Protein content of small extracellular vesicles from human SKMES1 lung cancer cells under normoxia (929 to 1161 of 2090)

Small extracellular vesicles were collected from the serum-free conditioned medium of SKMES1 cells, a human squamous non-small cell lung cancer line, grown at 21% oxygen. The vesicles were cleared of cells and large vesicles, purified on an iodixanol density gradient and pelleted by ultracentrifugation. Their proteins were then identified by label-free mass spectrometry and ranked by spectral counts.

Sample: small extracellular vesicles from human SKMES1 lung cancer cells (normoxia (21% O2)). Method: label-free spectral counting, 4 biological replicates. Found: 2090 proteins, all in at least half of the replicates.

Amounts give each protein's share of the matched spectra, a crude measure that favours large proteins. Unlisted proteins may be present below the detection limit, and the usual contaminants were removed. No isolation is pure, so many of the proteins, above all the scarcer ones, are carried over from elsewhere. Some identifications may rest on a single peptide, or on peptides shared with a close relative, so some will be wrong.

929. Small nuclear ribonucleoprotein Sm D2 (SNRPD2) [P62316] [0.023%, known location: cytoplasm and cytosol]
930. LIM and SH3 domain protein 1 (LASP1) [Q14847] [0.023%, known location: cytoplasm and cell cortex]
931. Ras-related protein Rab-23 (RAB23) [Q9ULC3] [0.023%, known location: cell membrane and cytoplasm]
932. Ras GTPase-activating-like protein IQGAP3 (IQGAP3) [Q86VI3] [0.023%]
933. Phosphatidylinositol 4-kinase type 2-alpha (PI4K2A) [Q9BTU6] [0.023%, known location: Golgi and membrane raft]
934. Spermidine synthase (SRM) [P19623] [0.023%]
935. Lysine--tRNA ligase (KARS1) [Q15046] [0.023%, known location: cytoplasm and cytosol]
936. Sorting nexin-3 (SNX3) [O60493] [0.023%, known location: early endosome and cytoplasmic vesicle]
937. Replication protein A 14 kDa subunit (RPA3) [P35244] [0.023%, known location: nucleus]
938. Misshapen-like kinase 1 (MINK1) [Q8N4C8] [0.023%, known location: cytoplasm and postsynaptic density]
939. Ras-related protein Rab-8B (RAB8B) [Q92930] [0.023%, known location: cell membrane and cytoplasmic vesicle]
940. Lamin-B1 (LMNB1) [P20700] [0.023%, known location: nucleus]
941. Caveolae-associated protein 1 (CAVIN1) [Q6NZI2] [0.023%, known location: membrane and caveola]
942. Synaptobrevin homolog YKT6 (YKT6) [O15498] [0.023%, known location: cytoplasm and cytosol]
943. UL16-binding protein 3 (ULBP3) [Q9BZM4] [0.023%, known location: cell membrane]
944. Serine incorporator 5 (SERINC5) [Q86VE9] [0.023%, known location: cell membrane and cytoplasm]
945. Small ribosomal subunit protein eS25 (RPS25) [P62851] [0.023%, known location: cytoplasm]
946. Discoidin, CUB and LCCL domain-containing protein 2 (DCBLD2) [Q96PD2] [0.023%, known location: membrane]
947. Large ribosomal subunit protein eL28 (RPL28) [P46779] [0.023%, known location: cytoplasm]
948. Golgin subfamily A member 7 (GOLGA7) [Q7Z5G4] [0.023%, known location: Golgi]
949. S-formylglutathione hydrolase (ESD) [P10768] [0.023%, known location: cytoplasm and cytoplasmic vesicle]
950. Syntaxin-8 (STX8) [Q9UNK0] [0.023%, known location: membrane]
951. Gap junction gamma-1 protein (GJC1) [P36383] [0.023%, known location: cell membrane and cell junction]
952. Large ribosomal subunit protein uL5 (RPL11) [P62913] [0.023%, known location: nucleus and nucleolus]
953. Large ribosomal subunit protein eL20 (RPL18A) [Q02543] [0.023%, known location: cytoplasm]
954. Adenosine kinase (ADK) [P55263] [0.023%, known location: nucleus and cytoplasm]
955. Attractin (ATRN) [O75882] [0.023%, known location: cell membrane and secreted]
956. Epithelial discoidin domain-containing receptor 1 (DDR1) [Q08345] [0.023%, known location: cell membrane and secreted]
957. Lysophosphatidic acid receptor 2 (LPAR2) [Q9HBW0] [0.023%, known location: cell surface and cell membrane]
958. Claudin domain-containing protein 1 (CLDND1) [Q9NY35] [0.023%, known location: cell junction and tight junction]
959. Ribonuclease P protein subunit p30 (RPP30) [P78346] [0.023%, known location: nucleus and nucleolus]
960. PDZ domain-containing protein GIPC1 (GIPC1) [O14908] [0.023%, known location: cytoplasm and membrane]
961. RNA-binding protein FUS (FUS) [P35637] [0.023%, known location: nucleus]
962. Integrin beta-8 (ITGB8) [P26012] [0.023%, known location: cell membrane]
963. Large ribosomal subunit protein eL22 (RPL22) [P35268] [0.023%, known location: cytoplasm]
964. Transmembrane 9 superfamily member 3 (TM9SF3) [Q9HD45] [0.023%, known location: membrane]
965. Heterogeneous nuclear ribonucleoprotein A/B (HNRNPAB) [Q99729] [0.023%, known location: nucleus and cytoplasm]
966. Protein FAM234A (FAM234A) [Q9H0X4] [0.023%, known location: membrane]
967. Deoxyribonuclease-1-like 1 (DNASE1L1) [P49184] [0.023%, known location: endoplasmic reticulum]
968. 28S rRNA (cytosine(4447)-C(5))-methyltransferase (NOP2) [P46087] [0.023%, known location: nucleus and nucleolus]
969. Tubulin beta-8 chain (TUBB8) [Q3ZCM7] [0.023%, known location: cytoplasm and cytoskeleton]
970. Keratin, type I cytoskeletal 18 (KRT18) [P05783] [0.023%, known location: nucleus and cytoplasm]
971. Tumor necrosis factor receptor superfamily member 5 (CD40) [P25942] [0.023%, known location: cell membrane and secreted]
972. Ran-specific GTPase-activating protein (RANBP1) [P43487] [0.023%]
973. LIM and senescent cell antigen-like-containing domain protein 1 (LIMS1) [P48059] [0.023%, known location: cell junction and focal adhesion]
974. Oncostatin-M-specific receptor subunit beta (OSMR) [Q99650] [0.023%, known location: membrane]
975. Rho GTPase-activating protein 1 (ARHGAP1) [Q07960] [0.023%, known location: cytoplasm]
976. Dynamin-1-like protein (DNM1L) [O00429] [0.023%, known location: cytoplasm and cytosol]
977. Histone-arginine methyltransferase CARM1 (CARM1) [Q86X55] [0.023%, known location: nucleus and cytoplasm]
978. Syntaxin-6 (STX6) [O43752] [0.023%, known location: Golgi and recycling endosome membrane]
979. Choline/ethanolamine transporter FLVCR1 (FLVCR1) [Q9Y5Y0] [0.023%, known location: cell membrane and mitochondrion]
980. Metal cation symporter ZIP14 (SLC39A14) [Q15043] [0.023%, known location: cell membrane and apical cell membrane]
981. Superoxide dismutase [Mn], mitochondrial (SOD2) [P04179] [0.023%, known location: mitochondrion]
982. Sodium-coupled neutral amino acid symporter 1 (SLC38A1) [Q9H2H9] [0.023%, known location: cell membrane]
983. Putative divalent cation/proton antiporter TMEM165 (TMEM165) [Q9HC07] [0.023%, known location: Golgi]
984. Rab GDP dissociation inhibitor alpha (GDI1) [P31150] [0.023%, known location: cytoplasm and Golgi]
985. Heterogeneous nuclear ribonucleoprotein U-like protein 2 (HNRNPUL2) [Q1KMD3] [0.023%, known location: nucleus]
986. E3 ubiquitin-protein ligase RNF149 (RNF149) [Q8NC42] [0.023%, known location: membrane]
987. Nucleoside diphosphate kinase B (NME2) [P22392] [0.023%, known location: cytoplasm and cell projection]
988. Aspartate aminotransferase, mitochondrial (GOT2) [P00505] [0.023%, known location: mitochondrion and cell membrane]
989. Protein SEC13 homolog (SEC13) [P55735] [0.021%, known location: cytoplasmic vesicle and copii-coated vesicle membrane]
990. Aldo-keto reductase family 1 member C3 (AKR1C3) [P42330] [0.021%, known location: cytoplasm]
991. BAR/IMD domain-containing adapter protein 2-like 1 (BAIAP2L1) [Q9UHR4] [0.021%, known location: cytoplasm and cytoskeleton]
992. Syntaxin-binding protein 1 (STXBP1) [P61764] [0.021%, known location: cytoplasm and cytosol]
993. Abl interactor 2 (ABI2) [Q9NYB9] [0.021%, known location: cytoplasm and nucleus]
994. Vesicle-fusing ATPase (NSF) [P46459] [0.021%, known location: cytoplasm]
995. DnaJ homolog subfamily C member 7 (DNAJC7) [Q99615] [0.021%, known location: cytoplasm and nucleus]
996. Microtubule-associated protein RP/EB family member 1 (MAPRE1) [Q15691] [0.021%, known location: cytoplasm and cytoskeleton]
997. Retinaldehyde dehydrogenase 3 (ALDH1A3) [P47895] [0.021%, known location: cytoplasm]
998. Large neutral amino acids transporter small subunit 1 (SLC7A5) [Q01650] [0.021%, known location: apical cell membrane and cell membrane]
999. Polyamine-transporting ATPase 13A3 (ATP13A3) [Q9H7F0] [0.021%, known location: recycling endosome membrane and early endosome membrane]
1000. Large ribosomal subunit protein eL19 (RPL19) [P84098] [0.021%, known location: cytoplasm]
1001. Ubiquitin carboxyl-terminal hydrolase 9X (USP9X) [Q93008] [0.021%, known location: cytoplasm and cytosol]
1002. Sorting nexin-33 (SNX33) [Q8WV41] [0.021%, known location: cytoplasm and cytosol]
1003. Type 1 phosphatidylinositol 4,5-bisphosphate 4-phosphatase (PIP4P1) [Q86T03] [0.021%, known location: late endosome membrane and lysosome]
1004. Glutathione peroxidase 1 (GPX1) [P07203] [0.021%, known location: cytoplasm and mitochondrion]
1005. Ubiquitin carboxyl-terminal hydrolase 7 (USP7) [Q93009] [0.02%, known location: nucleus and cytoplasm]
1006. Type-1 angiotensin II receptor-associated protein (AGTRAP) [Q6RW13] [0.02%, known location: endoplasmic reticulum and Golgi]
1007. NPC intracellular cholesterol transporter 2 (NPC2) [P61916] [0.02%, known location: secreted and endoplasmic reticulum]
1008. Medium-chain specific acyl-CoA dehydrogenase, mitochondrial (ACADM) [P11310] [0.02%, known location: mitochondrion]
1009. AP-1 complex subunit beta-1 (AP1B1) [Q10567] [0.02%, known location: Golgi and cytoplasmic vesicle]
1010. Protein NDRG1 (NDRG1) [Q92597] [0.02%, known location: cytoplasm and cytosol]
1011. Casein kinase II subunit beta (CSNK2B) [P67870] [0.02%, known location: nucleus]
1012. COP9 signalosome complex subunit 3 (COPS3) [Q9UNS2] [0.02%, known location: cytoplasm and nucleus]
1013. Ras-related protein Rap-2c (RAP2C) [Q9Y3L5] [0.02%, known location: cytoplasm and recycling endosome membrane]
1014. Cathepsin F (CTSF) [Q9UBX1] [0.02%, known location: lysosome]
1015. Glioma pathogenesis-related protein 1 (GLIPR1) [P48060] [0.02%, known location: membrane]
1016. Alpha-(1,6)-fucosyltransferase (FUT8) [Q9BYC5] [0.02%, known location: Golgi]
1017. WD repeat-containing protein 82 (WDR82) [Q6UXN9] [0.02%, known location: nucleus and chromosome]
1018. Small nuclear ribonucleoprotein F (SNRPF) [P62306] [0.02%, known location: cytoplasm and cytosol]
1019. Glutathione S-transferase Mu 1 (GSTM1) [P09488] [0.02%, known location: cytoplasm]
1020. Gamma-soluble NSF attachment protein (NAPG) [Q99747] [0.02%, known location: membrane and Golgi]
1021. Trans-Golgi network integral membrane protein 2 (TGOLN2) [O43493] [0.02%, known location: cell membrane and Golgi]
1022. Proliferating cell nuclear antigen (PCNA) [P12004] [0.02%, known location: nucleus]
1023. Elongation factor 1-beta (EEF1B2) [P24534] [0.02%]
1024. MARCKS-related protein (MARCKSL1) [P49006] [0.02%, known location: cytoplasm and cytoskeleton]
1025. Sulfhydryl oxidase 2 (QSOX2) [Q6ZRP7] [0.02%, known location: membrane and secreted]
1026. Constitutive coactivator of PPAR-gamma-like protein 1 (FAM120A) [Q9NZB2] [0.02%, known location: cytoplasm and cell membrane]
1027. Large ribosomal subunit protein uL14 (RPL23) [P62829] [0.02%, known location: cytoplasm]
1028. Pachytene checkpoint protein 2 homolog (TRIP13) [Q15645] [0.02%]
1029. Cytoplasmic dynein 1 light intermediate chain 1 (DYNC1LI1) [Q9Y6G9] [0.02%, known location: cytoplasm and chromosome]
1030. U1 small nuclear ribonucleoprotein A (SNRPA) [P09012] [0.02%, known location: nucleus]
1031. CD99 antigen (CD99) [P14209] [0.02%, known location: membrane]
1032. 3-hydroxyacyl-CoA dehydrogenase type-2 (HSD17B10) [Q99714] [0.02%, known location: mitochondrion]
1033. Small COPII coat GTPase SAR1A (SAR1A) [Q9NR31] [0.02%, known location: endoplasmic reticulum and Golgi]
1034. Sepiapterin reductase (SPR) [P35270] [0.02%, known location: cytoplasm]
1035. Laminin subunit beta-3 (LAMB3) [Q13751] [0.02%, known location: secreted and extracellular space]
1036. Type 2 phosphatidylinositol 4,5-bisphosphate 4-phosphatase (PIP4P2) [Q8N4L2] [0.02%, known location: late endosome membrane and lysosome]
1037. RNA helicase aquarius (AQR) [O60306] [0.02%, known location: nucleus and nucleoplasm]
1038. CD151 antigen (CD151) [P48509] [0.02%, known location: cell membrane]
1039. Src substrate cortactin (CTTN) [Q14247] [0.02%, known location: cytoplasm and cytoskeleton]
1040. S-adenosylhomocysteine hydrolase-like protein 1 (AHCYL1) [O43865] [0.02%, known location: endoplasmic reticulum and cytoplasm]
1041. Serine/arginine-rich splicing factor 1 (SRSF1) [Q07955] [0.02%, known location: cytoplasm and nucleus]
1042. Bleomycin hydrolase (BLMH) [Q13867] [0.02%, known location: cytoplasm and cytoplasmic granule]
1043. Glutaredoxin-3 (GLRX3) [O76003] [0.02%, known location: cytoplasm and cytosol]
1044. Dystrophin (DMD) [P11532] [0.02%, known location: cell membrane and sarcolemma]
1045. Caprin-1 (CAPRIN1) [Q14444] [0.02%, known location: cytoplasm and cytoplasmic ribonucleoprotein granule]
1046. Serine/threonine-protein phosphatase PP1-beta catalytic subunit (PPP1CB) [P62140] [0.02%, known location: cytoplasm and nucleus]
1047. Dynein light chain 1, cytoplasmic (DYNLL1) [P63167] [0.02%, known location: cytoplasm and cytoskeleton]
1048. Vang-like protein 1 (VANGL1) [Q8TAA9] [0.02%, known location: cell membrane]
1049. Tyrosine-protein phosphatase non-receptor type substrate 1 (SIRPA) [P78324] [0.02%, known location: membrane]
1050. DnaJ homolog subfamily C member 5 (DNAJC5) [Q9H3Z4] [0.02%, known location: cytoplasm and cytosol]
1051. Transforming protein RhoA (RHOA) [P61586] [0.02%, known location: cell membrane and cytoplasm]
1052. Syntaxin-7 (STX7) [O15400] [0.02%, known location: early endosome membrane]
1053. Ras-related protein Rab-27B (RAB27B) [O00194] [0.02%, known location: membrane and late endosome]
1054. Surfeit locus protein 4 (SURF4) [O15260] [0.02%, known location: endoplasmic reticulum and Golgi]
1055. Polyadenylate-binding protein-interacting protein 1 (PAIP1) [Q9H074] [0.02%, known location: cytoplasm]
1056. Regulator of nonsense transcripts 1 (UPF1) [Q92900] [0.02%, known location: cytoplasm and p-body]
1057. Tetraspanin-8 (TSPAN8) [P19075] [0.02%, found in 3 of 4, known location: cell membrane]
1058. KH domain-containing, RNA-binding, signal transduction-associated protein 1 (KHDRBS1) [Q07666] [0.02%, known location: nucleus and cytoplasm]
1059. Collagen alpha-2(IV) chain (COL4A2) [P08572] [0.02%, known location: secreted and extracellular space]
1060. Protein furry homolog-like (FRYL) [O94915] [0.02%]
1061. E3 ubiquitin-protein ligase SMURF2 (SMURF2) [Q9HAU4] [0.02%, known location: nucleus and cytoplasm]
1062. Cleavage and polyadenylation specificity factor subunit 5 (NUDT21) [O43809] [0.02%, known location: nucleus and cytoplasm]
1063. Syntaxin-2 (STX2) [P32856] [0.02%, known location: membrane]
1064. Peptidyl-prolyl cis-trans isomerase B (PPIB) [P23284] [0.02%, known location: virion and endoplasmic reticulum]
1065. 1-phosphatidylinositol 4,5-bisphosphate phosphodiesterase delta-3 (PLCD3) [Q8N3E9] [0.02%, known location: membrane and cytoplasm]
1066. RNA cytosine C(5)-methyltransferase NSUN2 (NSUN2) [Q08J23] [0.018%, known location: nucleus and nucleolus]
1067. Serine/threonine-protein phosphatase 2A 55 kDa regulatory subunit B alpha isoform (PPP2R2A) [P63151] [0.018%]
1068. Protein kinase C and casein kinase substrate in neurons protein 2 (PACSIN2) [Q9UNF0] [0.018%, known location: cytoplasm and cytoskeleton]
1069. 5'-3' exonuclease PLD3 (PLD3) [Q8IV08] [0.018%, known location: endoplasmic reticulum and lysosome]
1070. Protein TFG (TFG) [Q92734] [0.018%, known location: endoplasmic reticulum]
1071. Transmembrane protein 200A (TMEM200A) [Q86VY9] [0.018%, known location: membrane]
1072. Ras-related protein Rab-18 (RAB18) [Q9NP72] [0.018%, known location: endoplasmic reticulum and Golgi]
1073. Protein tweety homolog 2 (TTYH2) [Q9BSA4] [0.018%, known location: cell membrane]
1074. Electron transfer flavoprotein subunit beta (ETFB) [P38117] [0.018%, known location: mitochondrion]
1075. Eukaryotic translation initiation factor 5 (EIF5) [P55010] [0.018%, known location: cytoplasm]
1076. Ras-related protein Ral-A (RALA) [P11233] [0.018%, known location: cell membrane and cleavage furrow]
1077. Kinectin (KTN1) [Q86UP2] [0.018%, known location: endoplasmic reticulum]
1078. Peptidyl-tRNA hydrolase 2, mitochondrial (PTRH2) [Q9Y3E5] [0.018%, known location: mitochondrion]
1079. COP9 signalosome complex subunit 6 (COPS6) [Q7L5N1] [0.018%, known location: nucleus and cytoplasm]
1080. Protein transport protein Sec24C (SEC24C) [P53992] [0.018%, known location: cytoplasmic vesicle and copii-coated vesicle membrane]
1081. UDP-glucose 4-epimerase (GALE) [Q14376] [0.018%]
1082. Thioredoxin-like protein 1 (TXNL1) [O43396] [0.018%, known location: cytoplasm and nucleus]
1083. Cytosolic non-specific dipeptidase (CNDP2) [Q96KP4] [0.018%, known location: cytoplasm]
1084. Ribose-phosphate pyrophosphokinase 1 (PRPS1) [P60891] [0.018%]
1085. WD repeat-containing protein 26 (WDR26) [Q9H7D7] [0.018%, known location: cytoplasm and nucleus]
1086. Phosphoribosylformylglycinamidine synthase (PFAS) [O15067] [0.018%, known location: cytoplasm]
1087. Serine/threonine-protein phosphatase PP1-alpha catalytic subunit (PPP1CA) [P62136] [0.018%, known location: cytoplasm and nucleus]
1088. cAMP-dependent protein kinase type I-alpha regulatory subunit (PRKAR1A) [P10644] [0.018%, known location: cell membrane]
1089. Mannose-1-phosphate guanylyltransferase regulatory subunit alpha (GMPPA) [Q96IJ6] [0.018%, known location: cytoplasm]
1090. Glutathione hydrolase 1 proenzyme (GGT1) [P19440] [0.018%, known location: cell membrane]
1091. Calpain-1 catalytic subunit (CAPN1) [P07384] [0.018%, known location: cytoplasm and cell membrane]
1092. Ras GTPase-activating protein-binding protein 1 (G3BP1) [Q13283] [0.018%, known location: cytoplasm and cytosol]
1093. DBH-like monooxygenase protein 1 (MOXD1) [Q6UVY6] [0.018%, known location: endoplasmic reticulum]
1094. Histone-binding protein RBBP7 (RBBP7) [Q16576] [0.018%, known location: nucleus]
1095. Alpha-parvin (PARVA) [Q9NVD7] [0.018%, known location: cell junction and focal adhesion]
1096. Huntingtin (HTT) [P42858] [0.018%, known location: cytoplasm and nucleus]
1097. ATP-binding cassette sub-family F member 1 (ABCF1) [Q8NE71] [0.018%, known location: cytoplasm and nucleus]
1098. Lysosomal cobalamin transport escort protein LMBD1 (LMBRD1) [Q9NUN5] [0.018%, known location: endoplasmic reticulum and lysosome]
1099. Heterogeneous nuclear ribonucleoprotein D-like (HNRNPDL) [O14979] [0.018%, known location: nucleus and cytoplasm]
1100. Alpha-aminoadipic semialdehyde dehydrogenase (ALDH7A1) [P49419] [0.018%, known location: cytoplasm and cytosol]
1101. DNA-directed RNA polymerase II subunit RPB2 (POLR2B) [P30876] [0.018%, known location: nucleus]
1102. Lysosomal acid phosphatase (ACP2) [P11117] [0.018%, known location: lysosome]
1103. Nucleobindin-1 (NUCB1) [Q02818] [0.017%, known location: Golgi and cytoplasm]
1104. Autophagy-related protein 9A (ATG9A) [Q7Z3C6] [0.017%, known location: preautophagosomal structure membrane and cytoplasmic vesicle]
1105. Small ribosomal subunit protein eS10 (RPS10) [P46783] [0.017%, known location: cytoplasm and nucleus]
1106. Torsin-1B (TOR1B) [O14657] [0.017%, known location: endoplasmic reticulum and nucleus]
1107. Ras-related protein Rab-5B (RAB5B) [P61020] [0.017%, known location: cell membrane and early endosome membrane]
1108. Transformer-2 protein homolog beta (TRA2B) [P62995] [0.017%, known location: nucleus]
1109. Guanine nucleotide-binding protein subunit alpha-12 (GNA12) [Q03113] [0.017%, known location: cell membrane and lateral cell membrane]
1110. Formin-like protein 3 (FMNL3) [Q8IVF7] [0.017%, known location: cytoplasm and cell membrane]
1111. Small ribosomal subunit protein eS27 (RPS27) [P42677] [0.017%, known location: cytoplasm and nucleus]
1112. Receptor-type tyrosine-protein phosphatase gamma (PTPRG) [P23470] [0.017%, known location: membrane]
1113. Proteolipid protein 2 (PLP2) [Q04941] [0.017%, known location: membrane]
1114. UDP-glucuronic acid decarboxylase 1 (UXS1) [Q8NBZ7] [0.017%, known location: Golgi]
1115. p53 apoptosis effector related to PMP-22 (PERP) [Q96FX8] [0.017%, known location: cell junction and desmosome]
1116. Superoxide dismutase [Cu-Zn] (SOD1) [P00441] [0.017%, found in 3 of 4, known location: cytoplasm and nucleus]
1117. Midkine (MDK) [P21741] [0.017%, known location: secreted]
1118. Netrin-4 (NTN4) [Q9HB63] [0.017%, known location: secreted and extracellular space]
1119. General vesicular transport factor p115 (USO1) [O60763] [0.017%, known location: cytoplasm and cytosol]
1120. Calcyclin-binding protein (CACYBP) [Q9HB71] [0.017%, known location: nucleus and cytoplasm]
1121. GTP-binding protein Rheb (RHEB) [Q15382] [0.017%, known location: endomembrane system and lysosome]
1122. NEDD8-conjugating enzyme Ubc12 (UBE2M) [P61081] [0.017%]
1123. Endothelial protein C receptor (PROCR) [Q9UNN8] [0.017%, known location: membrane]
1124. N-acetylneuraminate-9-phosphate synthase (NANS) [Q9NR45] [0.017%]
1125. rRNA 2'-O-methyltransferase fibrillarin (FBL) [P22087] [0.017%, known location: nucleus and nucleolus]
1126. Poly(rC)-binding protein 2 (PCBP2) [Q15366] [0.017%, known location: nucleus and cytoplasm]
1127. Prostaglandin E synthase 3 (PTGES3) [Q15185] [0.017%, known location: cytoplasm]
1128. Cytosolic purine 5'-nucleotidase (NT5C2) [P49902] [0.017%, found in 3 of 4, known location: cytoplasm and cytosol]
1129. Proteasome activator complex subunit 2 (PSME2) [Q9UL46] [0.017%]
1130. Chromobox protein homolog 3 (CBX3) [Q13185] [0.017%, known location: nucleus]
1131. Flavin reductase (NADPH) (BLVRB) [P30043] [0.017%, known location: cytoplasm]
1132. Volume-regulated anion channel subunit LRRC8C (LRRC8C) [Q8TDW0] [0.017%, known location: cell membrane and endoplasmic reticulum]
1133. Plasminogen activator inhibitor 1 (SERPINE1) [P05121] [0.017%, known location: secreted]
1134. ATP-dependent RNA helicase DDX19A (DDX19A) [Q9NUU7] [0.017%, known location: cytoplasm and nucleus]
1135. Proteasome subunit beta type-10 (PSMB10) [P40306] [0.017%, known location: cytoplasm and nucleus]
1136. Eukaryotic translation elongation factor 1 epsilon-1 (EEF1E1) [O43324] [0.017%, known location: cytoplasm and cytosol]
1137. Inactive tyrosine-protein kinase transmembrane receptor ROR1 (ROR1) [Q01973] [0.017%, known location: membrane and cell projection]
1138. Vesicle-associated membrane protein-associated protein A (VAPA) [Q9P0L0] [0.017%, known location: endoplasmic reticulum and cell membrane]
1139. Phospholipid scramblase 1 (PLSCR1) [O15162] [0.017%, known location: cell membrane and nucleus]
1140. (E3-independent) E2 ubiquitin-conjugating enzyme (UBE2O) [Q9C0C9] [0.017%, known location: cytoplasm and nucleus]
1141. Eukaryotic translation initiation factor 3 subunit H (EIF3H) [O15372] [0.017%, known location: cytoplasm]
1142. Neuromodulin (GAP43) [P17677] [0.017%, known location: cell membrane and cell projection]
1143. Protocadherin gamma-A4 (PCDHGA4) [Q9Y5G9] [0.017%, known location: cell membrane]
1144. Adenosine 5'-monophosphoramidase HINT1 (HINT1) [P49773] [0.017%, known location: cytoplasm and nucleus]
1145. Leucine-rich repeat-containing protein 1 (LRRC1) [Q9BTT6] [0.017%, known location: cytoplasm and membrane]
1146. Tubulin-specific chaperone A (TBCA) [O75347] [0.017%, known location: cytoplasm and cytoskeleton]
1147. Prefoldin subunit 3 (VBP1) [P61758] [0.017%, known location: cytoplasm and nucleus]
1148. Asparagine synthetase [glutamine-hydrolyzing] (ASNS) [P08243] [0.017%]
1149. Proteasome subunit beta type-9 (PSMB9) [P28065] [0.017%, known location: cytoplasm and nucleus]
1150. NHP2-like protein 1 (SNU13) [P55769] [0.017%, known location: nucleus and nucleolus]
1151. Proteasomal ubiquitin receptor ADRM1 (ADRM1) [Q16186] [0.017%, known location: cytoplasm and nucleus]
1152. Protein FAM171A1 (FAM171A1) [Q5VUB5] [0.017%, known location: cell membrane]
1153. Protein S100-A16 (S100A16) [Q96FQ6] [0.017%, known location: nucleus and nucleolus]
1154. H/ACA ribonucleoprotein complex subunit 2 (NHP2) [Q9NX24] [0.017%, known location: nucleus and nucleolus]
1155. ADP-ribosylation factor 5 (ARF5) [P84085] [0.017%, known location: Golgi and cytoplasm]
1156. COP9 signalosome complex subunit 5 (COPS5) [Q92905] [0.017%, known location: cytoplasm and cytosol]
1157. Programmed cell death protein 10 (PDCD10) [Q9BUL8] [0.017%, known location: cytoplasm and Golgi]
1158. Perilipin-3 (PLIN3) [O60664] [0.017%, known location: lipid droplet and endosome membrane]
1159. Transmembrane protein 59 (TMEM59) [Q9BXS4] [0.017%, known location: late endosome membrane and lysosome]
1160. Ras-related protein Rab-11B (RAB11B) [Q15907] [0.017%, known location: recycling endosome membrane and cytoplasmic vesicle]
1161. Splicing factor 3A subunit 2 (SF3A2) [Q15428] [0.017%, found in 3 of 4, known location: nucleus]